Cricetulus griseus Glmp Glycosylated lysosomal membrane protein

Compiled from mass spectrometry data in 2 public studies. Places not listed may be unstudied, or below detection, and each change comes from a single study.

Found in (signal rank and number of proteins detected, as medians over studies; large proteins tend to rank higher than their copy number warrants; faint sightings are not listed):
* CHO-K1GS cells — #2800 of 4700 (1 study)
* CHO-K1 cells — #3700 of 5500 (1 study)

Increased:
* non-antibody-producing CHO-K1GS cells grown in shake-flask culture; stationary phase (168 h) vs exponential growth phase (96 h): 1.6-fold (n=4)